# G1TKE8 – PKS_ER domain-containing protein in Oryctolagus cuniculus

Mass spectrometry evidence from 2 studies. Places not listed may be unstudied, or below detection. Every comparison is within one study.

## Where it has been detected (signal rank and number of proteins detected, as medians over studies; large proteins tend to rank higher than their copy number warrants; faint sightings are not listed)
- liver (Oryctolagus cuniculus with Rabbit haemorrhagic disease virus) [rank 270 of 1200 (1 study)]
- liver [rank 310 of 1100 (1 study)]
- heart left ventricle [rank 1200 of 4300 (1 study)]